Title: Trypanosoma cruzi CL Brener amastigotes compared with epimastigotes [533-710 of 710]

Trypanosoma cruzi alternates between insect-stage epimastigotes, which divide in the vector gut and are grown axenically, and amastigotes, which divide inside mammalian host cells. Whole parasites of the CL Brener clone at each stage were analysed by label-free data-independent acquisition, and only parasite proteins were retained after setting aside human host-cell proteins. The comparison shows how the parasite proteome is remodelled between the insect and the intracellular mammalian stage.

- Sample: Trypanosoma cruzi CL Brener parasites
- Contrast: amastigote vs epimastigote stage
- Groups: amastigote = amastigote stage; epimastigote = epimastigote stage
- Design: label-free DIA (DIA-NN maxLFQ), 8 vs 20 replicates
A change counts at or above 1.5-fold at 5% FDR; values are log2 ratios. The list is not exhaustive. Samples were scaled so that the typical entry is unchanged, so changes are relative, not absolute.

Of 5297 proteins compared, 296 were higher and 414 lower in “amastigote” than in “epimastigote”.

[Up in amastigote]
- WW domain-containing protein (Tc00.1047053511661.10) — +1.1, 8/8 agree
- PH domain-containing protein (Tc00.1047053506205.20) — +1.1, 8/8 agree
- Uncharacterized protein (Tc00.1047053507083.50) — +1.1, 7/7 agree
- Kinesin, putative (Tc00.1047053507929.10) — +1.1, 8/8 agree
- Cilia- and flagella-associated protein 36 (Tc00.1047053509733.130) — +1.1, 8/8 agree
- Lipophosphoglycan biosynthetic protein, putative (Tc00.1047053506989.190) — +1.0, 8/8 agree
- Vacuolar protein sorting-associated protein 28 homolog (Tc00.1047053506155.50) — +1.0, 8/8 agree
- PH domain-containing protein (Tc00.1047053507521.130) — +1.0, 8/8 agree
- Nucleoporin (Tc00.1047053511671.50) — +1.0, 8/8 agree
- Kinesin, putative (Tc00.1047053511293.50) — +1.0, 8/8 agree
- B30.2/SPRY domain-containing protein (Tc00.1047053503917.40) — +1.0, 8/8 agree
- Aminopeptidase (Tc00.1047053511051.70) — +1.0, 8/8 agree
- MATH domain-containing protein (Tc00.1047053508613.60) — +1.0, 8/8 agree
- Serine/threonine-protein phosphatase (Tc00.1047053507601.10) — +1.0, 8/8 agree
- Calcium-transporting ATPase (Tc00.1047053509777.70) — +0.9, 8/8 agree
- Kinesin, putative (Tc00.1047053509207.150) — +0.9, 8/8 agree
- B9 domain-containing protein 2 (Tc00.1047053503917.35) — +0.9, 8/8 agree
- Uncharacterized protein (Tc00.1047053509979.10) — +0.9, 7/7 agree
- CCR4-NOT transcription complex subunit 3 (Tc00.1047053504043.10) — +0.9, 8/8 agree
- Serine/threonine protein phosphatase, putative (Tc00.1047053506863.80) — +0.8, 8/8 agree
- Protein transport protein sec31, putative (Tc00.1047053506297.290) — +0.8, 8/8 agree
- Golgi/lysosome glycoprotein, putative (Tc00.1047053511391.180) — +0.8, 8/8 agree
- WW domain-containing protein (Tc00.1047053506705.50) — +0.8, 8/8 agree
- GTP-binding nuclear protein (Tc00.1047053503539.30) — +0.8, 8/8 agree
- Uncharacterized protein (Tc00.1047053506709.10) — +0.8, 8/8 agree
- BAR domain-containing protein (Tc00.1047053503965.39) — +0.8, 8/8 agree

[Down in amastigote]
- GMP synthase (glutamine-hydrolyzing) (Tc00.1047053511807.110) — -1.5, 8/8 agree
- Nucleoporin (Tc00.1047053504153.330) — -1.5, 8/8 agree
- aspartate carbamoyltransferase (Tc00.1047053507091.50) — -1.5, 8/8 agree
- Alkylglycerone-phosphate synthase (Tc00.1047053505807.110) — -1.5, 8/8 agree
- Ribosome assembly factor mrt4 (Tc00.1047053508307.170) — -1.5, 8/8 agree
- NADPH-dependent FMN/FAD containing oxidoreductase, putative (Tc00.1047053510877.120) — -1.4, 8/8 agree
- Peptidyl-prolyl cis-trans isomerase (Tc00.1047053508323.94) — -1.4, 7/7 agree
- N-acetyltransferase subunit Nat1, putative (Tc00.1047053510301.80) — -1.4, 8/8 agree
- Uncharacterized protein (Tc00.1047053503995.30) — -1.4, 5/5 agree
- Flagellum attachment zone protein 2 (Tc00.1047053506529.250) — -1.4, 8/8 agree
- Uncharacterized protein (Tc00.1047053511115.30) — -1.4, 8/8 agree
- Uncharacterized protein (Tc00.1047053508851.50) — -1.4, 8/8 agree
- Peter pan protein, putative (Tc00.1047053508181.130) — -1.4, 8/8 agree
- Multifunctional fusion protein (Tc00.1047053506795.44) — -1.4, 8/8 agree
- Vacuolar iron transporter 1 (Tc00.1047053511867.80) — -1.4, 7/7 agree
- Uncharacterized protein (Tc00.1047053511847.30) — -1.4, 4/4 agree
- EGF-like domain-containing protein (Tc00.1047053507951.15) — -1.4, 8/8 agree
- Bms1-type G domain-containing protein (Tc00.1047053508975.20) — -1.4, 8/8 agree
- 60S ribosomal protein L7a (Tc00.1047053506401.320) — -1.4, 8/8 agree
- Major vault protein (Tc00.1047053507641.160) — -1.4, 8/8 agree
- Survival motor neuron Tudor domain-containing protein (Tc00.1047053508445.40) — -1.4, 8/8 agree
- Heat shock protein DnaJ, putative (Tc00.1047053510165.10) — -1.4, 8/8 agree
- Uncharacterized protein (Tc00.1047053511303.110) — -1.4, 8/8 agree
- Beta-lactamase-related domain-containing protein (Tc00.1047053507603.250) — -1.4, 8/8 agree
- Uncharacterized protein (Tc00.1047053509395.70) — -1.4, 7/7 agree
- Uncharacterized protein (Tc00.1047053509455.114) — -1.4, 8/8 agree
- Serine/threonine-protein phosphatase (Tc00.1047053510889.80) — -1.4, 8/8 agree
- Mitochondrial ribosomal protein S18 (Tc00.1047053510187.110) — -1.4, 5/5 agree
- Peptidyl-prolyl cis-trans isomerase (Tc00.1047053508851.100) — -1.4, 8/8 agree
- Calmodulin, putative (Tc00.1047053506835.60) — -1.3, 8/8 agree
- Thioesterase domain-containing protein (Tc00.1047053511367.129) — -1.3, 8/8 agree
- Retrotransposon hot spot (RHS) protein, putative (Tc00.1047053508401.20) — -1.3, 8/8 agree
- Retrotransposon hot spot (RHS) protein, putative (Tc00.1047053506421.10) — -1.3, 8/8 agree
- Uncharacterized protein (Tc00.1047053511523.90) — -1.3, 8/8 agree
- Retrotransposon hot spot (RHS) protein, putative (Tc00.1047053506443.150) — -1.3, 8/8 agree
- Major vault protein (Tc00.1047053508951.70) — -1.3, 8/8 agree
- ATP-dependent DEAD/H RNA helicase (Tc00.1047053508153.1050) — -1.3, 8/8 agree
- RNA-binding protein, putative (Tc00.1047053506625.70) — -1.3, 8/8 agree
- Uncharacterized protein (Tc00.1047053506929.30) — -1.3, 8/8 agree
- Ribonuclease, putative (Tc00.1047053510655.110) — -1.3, 8/8 agree
- leucine--tRNA ligase (Tc00.1047053511049.40) — -1.3, 8/8 agree
- Uncharacterized protein (Tc00.1047053510165.40) — -1.3, 8/8 agree
- Large ribosomal subunit protein eL18 (RPL18) — -1.3, 8/8 agree
- NADPH--hemoprotein reductase (Tc00.1047053506585.70) — -1.3, 8/8 agree
- Dihydrolipoamide dehydrogenase, putative (Tc00.1047053508933.10) — -1.3, 8/8 agree
- DNA/RNA-binding protein Alba-like domain-containing protein (Tc00.1047053510877.40) — -1.3, 8/8 agree
- Gim5A protein, putative (Tc00.1047053510669.20) — -1.3, 8/8 agree
- Potassium channel tetramerisation-type BTB domain-containing protein (Tc00.1047053506733.130) — -1.3, 8/8 agree
- Autophagocytosis associated protein, putative (Tc00.1047053509213.130) — -1.3, 8/8 agree
- carnosine N-methyltransferase (Tc00.1047053506435.430) — -1.3, 8/8 agree
- Alternative oxidase (Tc00.1047053504147.180) — -1.3, 8/8 agree
- Methyltransferase type 11 domain-containing protein (Tc00.1047053507491.130) — -1.3, 8/8 agree
- Cytochrome c oxidase subunit 10, putative (Tc00.1047053508651.20) — -1.3, 8/8 agree
- Mitochondrial processing peptidase alpha subunit, putative (Tc00.1047053506735.10) — -1.3, 8/8 agree
- Aspartate aminotransferase (Tc00.1047053503679.10) — -1.3, 8/8 agree
- Dynein light chain (Tc00.1047053510741.124) — -1.2, 8/8 agree
- UDP-GlcNAc:polypeptide N-acetylglucosaminyltransferase (Tc00.1047053503511.10) — -1.2, 7/7 agree
- Uncharacterized protein (Tc00.1047053509537.70) — -1.2, 8/8 agree
- Uncharacterized protein (Tc00.1047053506321.280) — -1.2, 8/8 agree
- oxoglutarate dehydrogenase (succinyl-transferring) (Tc00.1047053510717.30) — -1.2, 8/8 agree
- Uncharacterized protein (Tc00.1047053510091.30) — -1.2, 8/8 agree
- fructose-bisphosphatase (Tc00.1047053506649.70) — -1.2, 8/8 agree
- glutamate-5-semialdehyde dehydrogenase (Tc00.1047053509067.70) — -1.2, 8/8 agree
- Ribonuclease, putative (Tc00.1047053510751.10) — -1.2, 8/8 agree
- Retrotransposon hot spot (RHS) protein, putative (Tc00.1047053507625.10) — -1.2, 8/8 agree
- SET domain-containing protein (Tc00.1047053507775.20) — -1.2, 8/8 agree
- GDT1 family protein (Tc00.1047053506211.50) — -1.2, 8/8 agree
- Mitochondrial processing peptidase alpha subunit, putative (Tc00.1047053509229.80) — -1.2, 8/8 agree
- Uncharacterized protein (Tc00.1047053506733.30) — -1.2, 8/8 agree
- Uncharacterized protein (Tc00.1047053503555.20) — -1.2, 7/7 agree
- Uncharacterized protein (Tc00.1047053510889.170) — -1.2, 8/8 agree
- ATP-grasp domain-containing protein (Tc00.1047053510753.20) — -1.2, 8/8 agree
- 60S ribosomal protein L7, putative (Tc00.1047053507519.110) — -1.1, 8/8 agree
- Uncharacterized protein (Tc00.1047053509007.10) — -1.1, 8/8 agree
- Uncharacterized protein (Tc00.1047053509611.150) — -1.1, 8/8 agree
- Leucine-rich repeat protein, putative (Tc00.1047053507017.20) — -1.1, 8/8 agree
- Uncharacterized protein (Tc00.1047053506831.60) — -1.1, 8/8 agree
- Glutamate dehydrogenase, putative (Tc00.1047053505843.10) — -1.1, 8/8 agree
- 60S ribosomal protein L26, putative (Tc00.1047053510761.14) — -1.1, 8/8 agree
- Uncharacterized protein (Tc00.1047053511859.30) — -1.1, 8/8 agree
- Uncharacterized protein (Tc00.1047053508319.30) — -1.1, 8/8 agree
- type I protein arginine methyltransferase (Tc00.1047053506529.50) — -1.1, 8/8 agree
- 4-oxalocrotonate decarboxylase (Tc00.1047053507019.120) — -1.1, 8/8 agree
- Uncharacterized protein (Tc00.1047053510101.90) — -1.1, 8/8 agree
- phenylalanine--tRNA ligase (Tc00.1047053506127.30) — -1.1, 8/8 agree
- Ribosomal protein L35A, putative (Tc00.1047053506559.470) — -1.1, 8/8 agree
- CTP synthase (Tc00.1047053508993.10) — -1.1, 8/8 agree
- Beta galactofuranosyl glycosyltransferase, putative (Tc00.1047053506183.70) — -1.1, 8/8 agree
- V-type proton ATPase subunit (Tc00.1047053509885.10) — -1.1, 8/8 agree
- non-specific serine/threonine protein kinase (Tc00.1047053507305.20) — -1.1, 8/8 agree
- glutamate-5-semialdehyde dehydrogenase (Tc00.1047053511023.10) — -1.1, 8/8 agree
- RNA-binding protein, putative (Tc00.1047053510149.140) — -1.1, 8/8 agree
- Translation initiation factor, putative (Tc00.1047053511303.60) — -1.0, 8/8 agree
- Uncharacterized protein (Tc00.1047053504147.10) — -1.0, 8/8 agree
- Uncharacterized protein (Tc00.1047053503509.10) — -1.0, 8/8 agree
- Uncharacterized protein (Tc00.1047053503593.20) — -1.0, 8/8 agree
- Chaperone DnaJ protein, putative (Tc00.1047053511367.138) — -1.0, 8/8 agree
- Uncharacterized protein (Tc00.1047053511277.420) — -1.0, 8/8 agree
- Acyl-CoA dehydrogenase, putative (Tc00.1047053508827.40) — -1.0, 8/8 agree
- Uncharacterized protein (Tc00.1047053506925.540) — -1.0, 8/8 agree
- Cytochrome c1, heme protein, mitochondrial, putative (Tc00.1047053511391.160) — -1.0, 8/8 agree
- Uncharacterized protein (Tc00.1047053511019.120) — -1.0, 8/8 agree
- Ribose-phosphate pyrophosphokinase, putative (Tc00.1047053511661.90) — -1.0, 8/8 agree
- Ribosomal RNA processing protein 45, putative (Tc00.1047053506863.50) — -1.0, 8/8 agree
- Retrotransposon hot spot (RHS) protein, putative (Tc00.1047053506047.20) — -1.0, 8/8 agree
- 26S proteasome regulatory non-ATPase subunit, putative (Tc00.1047053508409.9) — -1.0, 8/8 agree
- Mitochondrial processing peptidase, beta subunit, putative (Tc00.1047053508301.20) — -1.0, 8/8 agree
- glutaryl-CoA dehydrogenase (ETF) (Tc00.1047053508951.40) — -1.0, 8/8 agree
- Glucosamine-6-phosphate isomerase (Tc00.1047053511531.50) — -1.0, 8/8 agree
- Uncharacterized protein (Tc00.1047053509683.10) — -1.0, 8/8 agree
- Mannosyl-oligosaccharide glucosidase (Tc00.1047053510895.9) — -1.0, 8/8 agree
- oxoglutarate dehydrogenase (succinyl-transferring) (Tc00.1047053506337.70) — -0.9, 8/8 agree
- Polyadenylate-binding protein (Tc00.1047053508461.140) — -0.9, 8/8 agree
- Organic solute carrier partner 1 (Tc00.1047053509177.40) — -0.9, 8/8 agree
- Uncharacterized protein (Tc00.1047053508707.310) — -0.9, 8/8 agree
- Alanine--tRNA ligase (Tc00.1047053511825.220) — -0.9, 8/8 agree
- MP44, putative (Tc00.1047053506925.390) — -0.9, 8/8 agree
- Flagellar attachment zone protein 1 conserved domain-containing protein (Tc00.1047053510877.20) — -0.9, 8/8 agree
- BOP1 N-terminal domain-containing protein (Tc00.1047053508797.29) — -0.9, 8/8 agree
- CCHC-type domain-containing protein (Tc00.1047053508851.160) — -0.9, 6/6 agree
- Uncharacterized protein (Tc00.1047053506977.80) — -0.9, 8/8 agree
- MP99, putative (Tc00.1047053508153.1100) — -0.9, 8/8 agree
- Uncharacterized protein (Tc00.1047053511803.60) — -0.9, 8/8 agree
- Nucleolar RNA-binding protein, putative (Tc00.1047053510859.17) — -0.9, 8/8 agree
- Heat shock protein 20, putative (Tc00.1047053508153.270) — -0.9, 8/8 agree
- Plastid-encoded RNA polymerase subunit alpha (Tc00.1047053508409.30) — -0.9, 8/8 agree
- Ribosome biogenesis protein, putative (Tc00.1047053511287.90) — -0.9, 8/8 agree
- Uncharacterized protein (Tc00.1047053506123.20) — -0.9, 8/8 agree
- UDP-GlcNAc:polypeptide N-acetylglucosaminyltransferase (Tc00.1047053508741.340) — -0.9, 8/8 agree
- Uncharacterized protein (Tc00.1047053509671.110) — -0.9, 8/8 agree
- Cleavage and polyadenylation specificity factor, putative (Tc00.1047053506871.140) — -0.9, 8/8 agree
- 60S ribosomal export protein NMD3 (Tc00.1047053506729.90) — -0.9, 8/8 agree
- NIPSNAP domain-containing protein (Tc00.1047053510717.40) — -0.9, 8/8 agree
- Reiske iron-sulfur protein, putative (Tc00.1047053510759.120) — -0.9, 8/8 agree
- Mitochondrial processing peptidase alpha subunit, putative (Tc00.1047053511367.340) — -0.9, 8/8 agree
- Probable eukaryotic initiation factor 4A (Tc00.1047053510661.90) — -0.8, 8/8 agree
- cysteine desulfurase (Tc00.1047053506629.70) — -0.8, 8/8 agree
- Ribonuclease, putative (Tc00.1047053504427.200) — -0.8, 8/8 agree
- H/ACA ribonucleoprotein complex subunit (Tc00.1047053510687.120) — -0.8, 8/8 agree
- Uncharacterized protein (Tc00.1047053504213.40) — -0.8, 8/8 agree
- ATP-dependent DEAD/H RNA helicase, putative (Tc00.1047053510105.9) — -0.8, 8/8 agree
- Trans-sialidase (Tc00.1047053506579.20) — -0.8, 8/8 agree
- Serine/threonine-protein phosphatase (Tc00.1047053509591.20) — -0.8, 8/8 agree
- 2-oxoglutarate dehydrogenase subunit, putative (Tc00.1047053510797.10) — -0.7, 8/8 agree
- G5-interacting protein (Tc00.1047053507511.40) — -0.7, 8/8 agree
- N-acetyltransferase complex ARD1 subunit, putative (Tc00.1047053506713.40) — -0.7, 8/8 agree
- Protein phosphatase 2C-like, putative (Tc00.1047053510291.30) — -0.7, 8/8 agree
- Choline transporter-like protein (Tc00.1047053510187.210) — -0.7, 8/8 agree
- SAM domain-containing protein (Tc00.1047053508153.460) — -0.7, 8/8 agree
- Succinate dehydrogenase [ubiquinone] flavoprotein subunit, mitochondrial (Tc00.1047053511909.40) — -0.7, 8/8 agree
- RNA helicase (Tc00.1047053511003.30) — -0.7, 8/8 agree
- TATA-binding protein interacting (TIP20) domain-containing protein (Tc00.1047053506925.330) — -0.7, 8/8 agree